Title: Steroidogenic acute regulatory protein, mitochondrial (Star), Mus musculus

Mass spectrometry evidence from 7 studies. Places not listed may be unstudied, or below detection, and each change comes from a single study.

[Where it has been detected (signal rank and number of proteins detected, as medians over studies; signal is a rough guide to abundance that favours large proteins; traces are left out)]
• orthotopic ovarian tumor — no. 360 of 930 (1 study)
• ovary — no. 1600 of 5900 (1 study)
• testis — no. 3300 of 8400 (3 studies, 3100 to 4600)

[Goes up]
• quiescent primary lung fibroblasts from mice, grown to confluence in culture; 32 °C vs 37 °C, both in 350 mOsm/l medium: 2.1x (n=2)
• testes of adult mice; Mov10l1 conditional knockout vs littermate control: 1.6x (n=5)

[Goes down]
• cultured dorsal root ganglion explants of adult wild-type mice; oxaliplatin (50 uM, 48 h) vs vehicle: quantified only in Vehicle (n=4)
• cultured dorsal root ganglion explants of adult wild-type mice; oxaliplatin (25 uM, 48 h) vs vehicle: quantified only in Vehicle (n=4)